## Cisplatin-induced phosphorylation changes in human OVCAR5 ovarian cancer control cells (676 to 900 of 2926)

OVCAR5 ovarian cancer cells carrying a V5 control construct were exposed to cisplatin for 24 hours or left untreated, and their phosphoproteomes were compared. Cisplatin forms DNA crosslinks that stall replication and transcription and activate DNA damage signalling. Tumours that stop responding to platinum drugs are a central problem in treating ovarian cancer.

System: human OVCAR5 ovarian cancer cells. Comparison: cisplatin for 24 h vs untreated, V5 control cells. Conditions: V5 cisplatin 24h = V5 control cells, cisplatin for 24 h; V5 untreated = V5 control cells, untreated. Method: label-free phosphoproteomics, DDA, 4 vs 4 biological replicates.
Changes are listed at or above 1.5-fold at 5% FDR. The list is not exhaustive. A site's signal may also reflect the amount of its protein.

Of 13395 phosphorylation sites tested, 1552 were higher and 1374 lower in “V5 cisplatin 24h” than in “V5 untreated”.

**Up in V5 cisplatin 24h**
* SRSF7 S233 Serine/arginine-rich splicing factor 7 [Q16629] [3.7-fold, 4/4 agree, q=0.02]
* AKAP8 S339 A-kinase anchor protein 8 [O43823] [3.7-fold, 4/4 agree, q=0.005]
* DNM1 T776 Dynamin-1 [Q05193] [3.7-fold, 2/2 agree, q=0.02]
* RIC1 T992 Guanine nucleotide exchange factor subunit RIC1 [Q4ADV7] [3.7-fold, 3/3 agree, q=0.04]
* GATAD2B S122 Transcriptional repressor p66-beta [Q8WXI9] [3.7-fold, 4/4 agree, q=0.01]
* FZR1 T32 Fizzy-related protein homolog [Q9UM11] [3.7-fold, 3/3 agree, q=0.01]
* SP110 S256 Sp110 nuclear body protein [Q9HB58] [3.7-fold, 4/4 agree, q=0.005]
* HUWE1 S3816 E3 ubiquitin-protein ligase HUWE1 [Q7Z6Z7] [3.7-fold, 4/4 agree, q=0.01]
* ZC3HC1 S58 Zinc finger C3HC-type protein 1 [Q86WB0] [3.7-fold, 3/3 agree, q=0.008]
* BCL6 S343 B-cell lymphoma 6 protein [P41182] [3.7-fold, 4/4 agree, q=0.04]
* PKP4 S273 Plakophilin-4 [Q99569] [3.7-fold, 4/4 agree, q=0.005]
* PRKAR2A S78 cAMP-dependent protein kinase type II-alpha regulatory subunit [P13861] [3.7-fold, 4/4 agree, q=0.009]
* MAP7D1 S548 MAP7 domain-containing protein 1 [Q3KQU3] [3.7-fold, 4/4 agree, q=0.01]
* NDRG1 S333 Protein NDRG1 [Q92597] [3.6-fold, 4/4 agree, q=0.04]
* ZMYND8 S444 MYND-type zinc finger-containing chromatin reader ZMYND8 [Q9ULU4] [3.6-fold, 4/4 agree, q=0.01]
* CHD3 T1541 Chromodomain-helicase-DNA-binding protein 3 [Q12873] [3.6-fold, 4/4 agree, q=0.02]
* CEP95 S453 Centrosomal protein of 95 kDa [Q96GE4] [3.6-fold, 3/3 agree, q=0.01]
* PHC2 T619 Polyhomeotic-like protein 2 [Q8IXK0] [3.6-fold, 3/3 agree, q=0.02]
* PRKAR2A S80 cAMP-dependent protein kinase type II-alpha regulatory subunit [P13861] [3.6-fold, 4/4 agree, q=0.009]
* CDK13 T1058 Cyclin-dependent kinase 13 [Q14004] [3.6-fold, 4/4 agree, q=0.05]
* SSBP4 T355 Single-stranded DNA-binding protein 4 [Q9BWG4] [3.6-fold, 4/4 agree, q=0.008]
* LEO1 S277 RNA polymerase-associated protein LEO1 [Q8WVC0] [3.6-fold, 4/4 agree, q=0.01]
* SAP30L S93 Histone deacetylase complex subunit SAP30L [Q9HAJ7] [3.6-fold, 3/3 agree, q=0.01]
* CALD1 T730 Caldesmon [Q05682] [3.6-fold, 4/4 agree, q=0.02]
* TRA2A S98 Transformer-2 protein homolog alpha [Q13595] [3.6-fold, 4/4 agree, q=0.02]
* SLC39A3 S125 Zinc transporter ZIP3 [Q9BRY0] [3.6-fold, 3/3 agree, q=0.03]
* ANKS1A S652 Ankyrin repeat and SAM domain-containing protein 1A [Q92625] [3.6-fold, 4/4 agree, q=0.009]
* FOXK1 S239 Forkhead box protein K1 [P85037] [3.6-fold, 4/4 agree, q=0.008]
* DCAF5 S651 DDB1- and CUL4-associated factor 5 [Q96JK2] [3.6-fold, 2/2 agree, q=0.02]
* HIRIP3 S196 HIRA-interacting protein 3 [Q9BW71] [3.6-fold, 4/4 agree, q=0.008]
* SMC4 S27 Structural maintenance of chromosomes protein 4 [Q9NTJ3] [3.6-fold, 4/4 agree, q=0.009]
* USP36 S513 Ubiquitin carboxyl-terminal hydrolase 36 [Q9P275] [3.5-fold, 4/4 agree, q=0.006]
* SPTBN1 T2155 Spectrin beta chain, non-erythrocytic 1 [Q01082] [3.5-fold, 3/3 agree, q=0.01]
* TAF2 S1194 Transcription initiation factor TFIID subunit 2 [Q6P1X5] [3.5-fold, 4/4 agree, q=0.02]
* MTA3 S430 Metastasis-associated protein MTA3 [Q9BTC8] [3.5-fold, 3/3 agree, q=0.01]
* CRACDL S95 CRACD-like protein [Q6NV74] [3.5-fold, 4/4 agree, q=0.007]
* KDM3B S744 Lysine-specific demethylase 3B [Q7LBC6] [3.5-fold, 4/4 agree, q=0.01]
* CTNNA1 T658 Catenin alpha-1 [P35221] [3.5-fold, 4/4 agree, q=0.008]
* SAP30L S99 Histone deacetylase complex subunit SAP30L [Q9HAJ7] [3.5-fold, 4/4 agree, q=0.04]
* CHD7 S637 Chromodomain-helicase-DNA-binding protein 7 [Q9P2D1] [3.5-fold, 3/3 agree, q=0.01]
* ADD1 S431 Alpha-adducin [P35611] [3.5-fold, 4/4 agree, q=0.03]
* SETX S1017 and/or S1019 Probable helicase senataxin [Q7Z333] [3.5-fold, 4/4 agree, q=0.009]
* BRWD1 S2018 and/or S2020 Bromodomain and WD repeat-containing protein 1 [Q9NSI6] [3.5-fold, 3/3 agree, q=0.02]
* FOXK1 T436 Forkhead box protein K1 [P85037] [3.5-fold, 4/4 agree, q=0.008]
* TJP2 S400 Tight junction protein 2 [Q9UDY2] [3.5-fold, 4/4 agree, q=0.02]
* PPP2R5A S38 Serine/threonine-protein phosphatase 2A 56 kDa regulatory subunit alpha isoform [Q15172] [3.5-fold, 3/3 agree, q=0.05]
* GBF1 S1785 Golgi-specific brefeldin A-resistance guanine nucleotide exchange factor 1 [Q92538] [3.5-fold, 4/4 agree, q=0.007]
* KDM2B S474 and/or S477 Lysine-specific demethylase 2B [Q8NHM5] [3.5-fold, 4/4 agree, q=0.04]
* SNRNP27 S61 U4/U6.U5 small nuclear ribonucleoprotein 27 kDa protein [Q8WVK2] [3.5-fold, 3/3 agree, q=0.03]
* PHF6 S138 PHD finger protein 6 [Q8IWS0] [3.5-fold, 3/3 agree, q=0.02]
* HEXIM2 S39 Protein HEXIM2 [Q96MH2] [3.5-fold, 4/4 agree, q=0.03]
* MED14 S1142 Mediator of RNA polymerase II transcription subunit 14 [O60244] [3.5-fold, 3/3 agree, q=0.05]
* NDE1 T246 Nuclear distribution protein nudE homolog 1 [Q9NXR1] [3.5-fold, 4/4 agree, q=0.04]
* PHRF1 S1371 PHD and RING finger domain-containing protein 1 [Q9P1Y6] [3.5-fold, 4/4 agree, q=0.004]
* PCDH7 S982 Protocadherin-7 [O60245] [3.5-fold, 4/4 agree, q=0.004]
* RB1CC1 S653 RB1-inducible coiled-coil protein 1 [Q8TDY2] [3.5-fold, 4/4 agree, q=0.02]
* RSF1 T1305 Remodeling and spacing factor 1 [Q96T23] [3.4-fold, 4/4 agree, q=0.03]
* CEBPB T235 CCAAT/enhancer-binding protein beta [P17676] [3.4-fold, 4/4 agree, q=0.01]
* PRRC2C S878 Protein PRRC2C [Q9Y520] [3.4-fold, 4/4 agree, q=0.009]
* SCEL S347 Sciellin [O95171] [3.4-fold, 4/4 agree, q=0.02]
* CAVIN1 S202 and/or S203 Caveolae-associated protein 1 [Q6NZI2] [3.4-fold, 4/4 agree, q=0.03]
* HIRIP3 S227 HIRA-interacting protein 3 [Q9BW71] [3.4-fold, 4/4 agree, q=0.03]
* CRACDL S92 CRACD-like protein [Q6NV74] [3.4-fold, 4/4 agree, q=0.03]
* FOXK1 S441 Forkhead box protein K1 [P85037] [3.4-fold, 4/4 agree, q=0.007]
* LRBA S10 Lipopolysaccharide-responsive and beige-like anchor protein [P50851] [3.4-fold, 3/3 agree, q=0.009]
* EPB41L1 S437 Band 4.1-like protein 1 [Q9H4G0] [3.4-fold, 3/3 agree, q=0.01]
* ATRX S677 Transcriptional regulator ATRX [P46100] [3.4-fold, 4/4 agree, q=0.009]
* RBM15 S670 RNA-binding protein 15 [Q96T37] [3.4-fold, 4/4 agree, q=0.04]
* CAP1 T307 Adenylyl cyclase-associated protein 1 [Q01518] [3.4-fold, 3/3 agree, q=0.01]
* ITPRID2 T1168 Protein ITPRID2 [P28290] [3.4-fold, 4/4 agree, q=0.005]
* CBLB S484 E3 ubiquitin-protein ligase CBL-B [Q13191] [3.4-fold, 4/4 agree, q=0.01]
* ZMYND8 S432 MYND-type zinc finger-containing chromatin reader ZMYND8 [Q9ULU4] [3.4-fold, 4/4 agree, q=0.02]
* GMIP S923 GEM-interacting protein [Q9P107] [3.4-fold, 3/3 agree, q=0.01]
* PPP1R35 S47 Protein phosphatase 1 regulatory subunit 35 [Q8TAP8] [3.4-fold, 3/3 agree, q=0.05]
* ZC3H18 S78 Zinc finger CCCH domain-containing protein 18 [Q86VM9] [3.4-fold, 4/4 agree, q=0.007]
* RTKN S219 Rhotekin [Q9BST9] [3.4-fold, 4/4 agree, q=0.008]

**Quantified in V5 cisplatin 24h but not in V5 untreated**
* TP53BP1 T855 TP53-binding protein 1 [Q12888] [4/4 replicates]
* SPN S351 and/or S355 Leukosialin [P16150] [4/4 replicates]
* SUPT6H T1532 and/or S1535 Transcription elongation factor SPT6 [Q7KZ85] [4/4 replicates]
* SHROOM3 S816 and/or S819 Protein Shroom3 [Q8TF72] [4/4 replicates]
* MED19 T192 Mediator of RNA polymerase II transcription subunit 19 [A0JLT2] [4/4 replicates]
* TSC22D4 T57 TSC22 domain family protein 4 [Q9Y3Q8] [4/4 replicates]
* RBL1 S988 Retinoblastoma-like protein 1 [P28749] [4/4 replicates]
* TRIM44 T319 Tripartite motif-containing protein 44 [Q96DX7] [4/4 replicates]
* AKAP1 S592 A-kinase anchor protein 1, mitochondrial [Q92667] [4/4 replicates]
* PDCD4 S78 Programmed cell death protein 4 [Q53EL6] [4/4 replicates]
* BCL2L13 S298 Bcl-2-like protein 13 [Q9BXK5] [4/4 replicates]
* KIF4A S1139 Chromosome-associated kinesin KIF4A [O95239] [4/4 replicates]
* BTBD8 S1302 BTB/POZ domain-containing protein 8 [Q5XKL5] [4/4 replicates]
* LRRC8A S202 Volume-regulated anion channel subunit LRRC8A [Q8IWT6] [4/4 replicates]
* JPT2 S125 Jupiter microtubule associated homolog 2 [Q9H910] [4/4 replicates]
* DOT1L S1030 and/or S1035 Histone-lysine N-methyltransferase, H3 lysine-79 specific [Q8TEK3] [4/4 replicates]
* RBMX S332 RNA-binding motif protein, X chromosome [P38159] [4/4 replicates]
* BLTP1 S1301 and/or S1305 Bridge-like lipid transfer protein family member 1 [Q2LD37] [4/4 replicates]
* DIDO1 S206 Death-inducer obliterator 1 [Q9BTC0] [4/4 replicates]
* NARF S29 Nuclear prelamin A recognition factor [Q9UHQ1] [4/4 replicates]
* TOP2A T1343 DNA topoisomerase 2-alpha [P11388] [4/4 replicates]
* METTL3 S43 N(6)-adenosine-methyltransferase catalytic subunit METTL3 [Q86U44] [4/4 replicates]
* FLNA T2599 Filamin-A [P21333] [4/4 replicates]
* PHF8 S804 Histone lysine demethylase PHF8 [Q9UPP1] [4/4 replicates]
* ARHGAP11A T302 and/or T306 Rho GTPase-activating protein 11A [Q6P4F7] [4/4 replicates]
* CCDC9 S376 Coiled-coil domain-containing protein 9 [Q9Y3X0] [4/4 replicates]
* ANKRD11 S609 Ankyrin repeat domain-containing protein 11 [Q6UB99] [4/4 replicates]
* YJU2B S367 Probable splicing factor YJU2B [P13994] [4/4 replicates]
* SPTBN1 S2172 Spectrin beta chain, non-erythrocytic 1 [Q01082] [4/4 replicates]
* MAL2 S7 Protein MAL2 [Q969L2] [4/4 replicates]
* FOXJ2 S43 Forkhead box protein J2 [Q9P0K8] [4/4 replicates]
* SLX4 S1173 Structure-specific endonuclease subunit SLX4 [Q8IY92] [4/4 replicates]
* NHSL3 S338 NHS-like protein 3 [Q9P206] [4/4 replicates]
* ABRAXAS1 S386 BRCA1-A complex subunit Abraxas 1 [Q6UWZ7] [4/4 replicates]
* TMX1 S280 Thioredoxin-related transmembrane protein 1 [Q9H3N1] [4/4 replicates]
* CRACDL S692 CRACD-like protein [Q6NV74] [4/4 replicates]
* AFDN T214 Afadin [P55196] [4/4 replicates]
* DPYSL2 S518 and/or T521 Dihydropyrimidinase-related protein 2 [Q16555] [4/4 replicates]
* SNX18 S202 Sorting nexin-18 [Q96RF0] [4/4 replicates]
* TCF12 S83 Transcription factor 12 [Q99081] [4/4 replicates]
* HDAC1 S406 Histone deacetylase 1 [Q13547] [4/4 replicates]
* SLU7 S235 Pre-mRNA-splicing factor SLU7 [O95391] [4/4 replicates]
* ZNF579 S196 Zinc finger protein 579 [Q8NAF0] [4/4 replicates]
* AHCTF1 T1808 Protein ELYS [Q8WYP5] [4/4 replicates]
* SRGAP1 S819 SLIT-ROBO Rho GTPase-activating protein 1 [Q7Z6B7] [4/4 replicates]
* OFD1 S735 Centriole and centriolar satellite protein OFD1 [O75665] [4/4 replicates]
* ETV6 S203 Transcription factor ETV6 [P41212] [4/4 replicates]
* ZNF362 S410 Zinc finger protein 362 [Q5T0B9] [4/4 replicates]
* ATM S2996 Serine-protein kinase ATM [Q13315] [4/4 replicates]
* SLC7A6 S35 Y+L amino acid transporter 2 [Q92536] [4/4 replicates]

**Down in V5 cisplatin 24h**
* AHNAK S5641 Neuroblast differentiation-associated protein AHNAK [Q09666] [3-fold, 4/4 agree, q=0.04]
* PNO1 S36 RNA-binding protein PNO1 [Q9NRX1] [3-fold, 3/3 agree, q=0.007]
* LMNA S423 Prelamin-A/C [P02545] [3-fold, 2/2 agree, q=0.04]
* APC S2449 Adenomatous polyposis coli protein [P25054] [3-fold, 4/4 agree, q=0.02]
* GIGYF2 S650 GRB10-interacting GYF protein 2 [Q6Y7W6] [3-fold, 4/4 agree, q=0.005]
* TMEM131 S1375 Transmembrane protein 131 [Q92545] [3-fold, 3/3 agree, q=0.02]
* RIOK2 S369 Serine/threonine-protein kinase RIO2 [Q9BVS4] [3-fold, 3/3 agree, q=0.01]
* MAP4 S696 Microtubule-associated protein 4 [P27816] [2.9-fold, 4/4 agree, q=0.01]
* AHNAK S5589 Neuroblast differentiation-associated protein AHNAK [Q09666] [2.9-fold, 4/4 agree, q=0.01]
* BAZ1B S345 Tyrosine-protein kinase BAZ1B [Q9UIG0] [2.9-fold, 3/3 agree, q=0.02]
* COG3 S663 Conserved oligomeric Golgi complex subunit 3 [Q96JB2] [2.9-fold, 4/4 agree, q=0.03]
* RPL18A S123 Large ribosomal subunit protein eL20 [Q02543] [2.9-fold, 4/4 agree, q=0.02]
* EIF4B S283 Eukaryotic translation initiation factor 4B [P23588] [2.9-fold, 4/4 agree, q=0.007]
* ATAD2 S1302 ATPase family AAA domain-containing protein 2 [Q6PL18] [2.9-fold, 4/4 agree, q=0.005]
* HNRNPK S284 Heterogeneous nuclear ribonucleoprotein K [P61978] [2.9-fold, 4/4 agree, q=0.01]
* FOSL1 S74 Fos-related antigen 1 [P15407] [2.9-fold, 4/4 agree, q=0.007]
* APC S744 Adenomatous polyposis coli protein [P25054] [2.9-fold, 4/4 agree, q=0.02]
* KIF3A S687 Kinesin-like protein KIF3A [Q9Y496] [2.9-fold, 3/3 agree, q=0.009]
* RPS6KA1/RPS6KA3/RPS6KA6 S221 Ribosomal protein S6 kinase alpha-1 [Q15418] [2.9-fold, 4/4 agree, q=0.03]
* FRMD6 S544 FERM domain-containing protein 6 [Q96NE9] [2.9-fold, 3/3 agree, q=0.02]
* PCYT1A/PCYT1B S233 Choline-phosphate cytidylyltransferase A [P49585] [2.9-fold, 4/4 agree, q=0.01]
* CCDC9B S392 Coiled-coil domain-containing protein 9B [Q6ZUT6] [2.9-fold, 4/4 agree, q=0.05]
* PDLIM5 T110 PDZ and LIM domain protein 5 [Q96HC4] [2.9-fold, 3/3 agree, q=0.02]
* MYBBP1A S775 Myb-binding protein 1A [Q9BQG0] [2.9-fold, 4/4 agree, q=0.01]
* LARP4 S647 La-related protein 4 [Q71RC2] [2.9-fold, 4/4 agree, q=0.004]
* DTX3L S539 E3 ubiquitin-protein ligase DTX3L [Q8TDB6] [2.9-fold, 2/2 agree, q=0.03]
* SETX S956 Probable helicase senataxin [Q7Z333] [2.9-fold, 4/4 agree, q=0.008]
* ANKLE2 S866 Ankyrin repeat and LEM domain-containing protein 2 [Q86XL3] [2.9-fold, 3/3 agree, q=0.01]
* SON S2181 Protein SON [P18583] [2.9-fold, 2/2 agree, q=0.03]
* AKT1S1 S183 Proline-rich AKT1 substrate 1 [Q96B36] [2.9-fold, 4/4 agree, q=0.009]
* AKAP12 S514 A-kinase anchor protein 12 [Q02952] [2.9-fold, 3/3 agree, q=0.01]
* PRAG1 S696 Inactive tyrosine-protein kinase PRAG1 [Q86YV5] [2.9-fold, 4/4 agree, q=0.01]
* PSME3 S24 Proteasome activator complex subunit 3 [P61289] [2.9-fold, 4/4 agree, q=0.007]
* DCBLD2 S598 Discoidin, CUB and LCCL domain-containing protein 2 [Q96PD2] [2.9-fold, 3/3 agree, q=0.02]
* RPL34 S12 Large ribosomal subunit protein eL34 [P49207] [2.8-fold, 3/3 agree, q=0.04]
* DDX50 S113 ATP-dependent RNA helicase DDX50 [Q9BQ39] [2.8-fold, 4/4 agree, q=0.03]
* KMT2C S2291 Histone-lysine N-methyltransferase 2C [Q8NEZ4] [2.8-fold, 3/3 agree, q=0.03]
* MYC S21 Myc proto-oncogene protein [P01106] [2.8-fold, 2/2 agree, q=0.02]
* LMO7 T1048 LIM domain only protein 7 [Q8WWI1] [2.8-fold, 4/4 agree, q=0.005]
* FLNC S2233 Filamin-C [Q14315] [2.8-fold, 3/3 agree, q=0.02]
* SMARCA4 S1382 SWI/SNF-related matrix-associated actin-dependent regulator of chromatin subfamily A member 4 [P51532] [2.8-fold, 4/4 agree, q=0.005]
* AHNAK S5195 Neuroblast differentiation-associated protein AHNAK [Q09666] [2.8-fold, 4/4 agree, q=0.01]
* POLG S1201 DNA polymerase subunit gamma-1 [P54098] [2.8-fold, 2/2 agree, q=0.009]
* KAT7 S205 Histone acetyltransferase KAT7 [O95251] [2.8-fold, 4/4 agree, q=0.03]
* AKAP11 T981 A-kinase anchor protein 11 [Q9UKA4] [2.8-fold, 2/2 agree, q=0.01]
* ARHGEF17 S395 Rho guanine nucleotide exchange factor 17 [Q96PE2] [2.8-fold, 2/2 agree, q=0.04]
* PKMYT1 S50 Membrane-associated tyrosine- and threonine-specific cdc2-inhibitory kinase [Q99640] [2.8-fold, 2/2 agree, q=0.02]
* DNMT1 S394 DNA (cytosine-5)-methyltransferase 1 [P26358] [2.8-fold, 4/4 agree, q=0.009]
* AHNAK S3220 Neuroblast differentiation-associated protein AHNAK [Q09666] [2.8-fold, 4/4 agree, q=0.007]
* DSN1 S109 Kinetochore-associated protein DSN1 homolog [Q9H410] [2.8-fold, 4/4 agree, q=0.05]
* AKAP11 S18 A-kinase anchor protein 11 [Q9UKA4] [2.8-fold, 4/4 agree, q=0.01]
* CAVIN1 S167 Caveolae-associated protein 1 [Q6NZI2] [2.8-fold, 4/4 agree, q=0.005]
* PDLIM2 S266 PDZ and LIM domain protein 2 [Q96JY6] [2.8-fold, 4/4 agree, q=0.005]
* NF2 S518 Merlin [P35240] [2.8-fold, 3/3 agree, q=0.04]
* PLK1 T210 Serine/threonine-protein kinase PLK1 [P53350] [2.8-fold, 4/4 agree, q=0.01]
* MOB1A S2 MOB kinase activator 1A [Q9H8S9] [2.8-fold, 3/3 agree, q=0.008]
* RGPD4/RGPD5 S782 RanBP2-like and GRIP domain-containing protein 4 [Q7Z3J3] [2.8-fold, 2/2 agree, q=0.02]
* SRSF4/SRSF5/SRSF6 S112 Serine/arginine-rich splicing factor 4 [Q08170] [2.7-fold, 2/2 agree, q=0.04]
* RALGPS2 S37 Ras-specific guanine nucleotide-releasing factor RalGPS2 [Q86X27] [2.7-fold, 2/2 agree, q=0.02]
* AKAP13 S983 A-kinase anchor protein 13 [Q12802] [2.7-fold, 3/3 agree, q=0.01]
* RFFL S240 E3 ubiquitin-protein ligase rififylin [Q8WZ73] [2.7-fold, 4/4 agree, q=0.008]
* TAX1BP3 S61 Tax1-binding protein 3 [O14907] [2.7-fold, 2/2 agree, q=0.03]
* OFD1 S951 Centriole and centriolar satellite protein OFD1 [O75665] [2.7-fold, 4/4 agree, q=0.03]
* SIK3 S626 Serine/threonine-protein kinase SIK3 [Q9Y2K2] [2.7-fold, 4/4 agree, q=0.03]
* PLEKHG3 S827 Pleckstrin homology domain-containing family G member 3 [A1L390] [2.7-fold, 3/3 agree, q=0.02]
* RCHY1 S257 RING finger and CHY zinc finger domain-containing protein 1 [Q96PM5] [2.7-fold, 3/3 agree, q=0.01]
* LIMA1 S726 LIM domain and actin-binding protein 1 [Q9UHB6] [2.7-fold, 3/3 agree, q=0.02]
* RPS8 S160 Small ribosomal subunit protein eS8 [P62241] [2.7-fold, 2/2 agree, q=0.02]
* TCP1 S544 T-complex protein 1 subunit alpha [P17987] [2.7-fold, 4/4 agree, q=0.01]
* ADAT1 S250 tRNA-specific adenosine deaminase 1 [Q9BUB4] [2.7-fold, 4/4 agree, q=0.02]
* FTSJ1 S271 tRNA (cytidine(32)/guanosine(34)-2'-O)-methyltransferase [Q9UET6] [2.7-fold, 3/3 agree, q=0.03]
* NECTIN2 S433 Nectin-2 [Q92692] [2.7-fold, 3/3 agree, q=0.009]
* DUT S248 Deoxyuridine 5'-triphosphate nucleotidohydrolase, mitochondrial [P33316] [2.7-fold, 4/4 agree, q=0.008]
* KIF4A T1181 Chromosome-associated kinesin KIF4A [O95239] [2.7-fold, 3/3 agree, q=0.03]
* RIOK2 S442 Serine/threonine-protein kinase RIO2 [Q9BVS4] [2.7-fold, 4/4 agree, q=0.005]
* PRKCD S664 Protein kinase C delta type [Q05655] [2.7-fold, 4/4 agree, q=0.02]
* STMN1 S38 Stathmin [P16949] [2.7-fold, 4/4 agree, q=0.007]

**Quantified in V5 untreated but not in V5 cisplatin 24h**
* RPL12 S38 Large ribosomal subunit protein uL11 [P30050] [4/4 replicates]
* NR2C2 S46 Nuclear receptor subfamily 2 group C member 2 [P49116] [4/4 replicates]
* XRN2 S678 5'-3' exoribonuclease 2 [Q9H0D6] [4/4 replicates]
* SUPT16H S650 FACT complex subunit SPT16 [Q9Y5B9] [4/4 replicates]
* SYNGR2 S3 Synaptogyrin-2 [O43760] [4/4 replicates]
* RP2 S28 Protein XRP2 [O75695] [4/4 replicates]
* TRPM4 S1103 Transient receptor potential cation channel subfamily M member 4 [Q8TD43] [4/4 replicates]
* GAS2L3 S195 GAS2-like protein 3 [Q86XJ1] [4/4 replicates]
* PMM1 S242 Phosphomannomutase 1 [Q92871] [4/4 replicates]
* DOCK5 T1835 Dedicator of cytokinesis protein 5 [Q9H7D0] [4/4 replicates]
* AHNAK S691 Neuroblast differentiation-associated protein AHNAK [Q09666] [4/4 replicates]
* FASTKD2 T709 FAST kinase domain-containing protein 2, mitochondrial [Q9NYY8] [4/4 replicates]
* BOLA1 S81 BolA-like protein 1 [Q9Y3E2] [4/4 replicates]
* RBM22 S142 Pre-mRNA-splicing factor RBM22 [Q9NW64] [4/4 replicates]
* AHNAK S2138 Neuroblast differentiation-associated protein AHNAK [Q09666] [4/4 replicates]
* C6orf141 S25 Uncharacterized protein C6orf141 [Q5SZD1] [4/4 replicates]
* KALRN S1799 Kalirin [O60229] [4/4 replicates]
* MTFR1L S261 Mitochondrial fission regulator 1-like [Q9H019] [4/4 replicates]
* BRWD1 S2131 Bromodomain and WD repeat-containing protein 1 [Q9NSI6] [4/4 replicates]
* TBRG1 S10 Transforming growth factor beta regulator 1 [Q3YBR2] [4/4 replicates]
* PAICS S107 Bifunctional phosphoribosylaminoimidazole carboxylase/phosphoribosylaminoimidazole succinocarboxamide synthetase [P22234] [4/4 replicates]
* SSH2 S36 Protein phosphatase Slingshot homolog 2 [Q76I76] [4/4 replicates]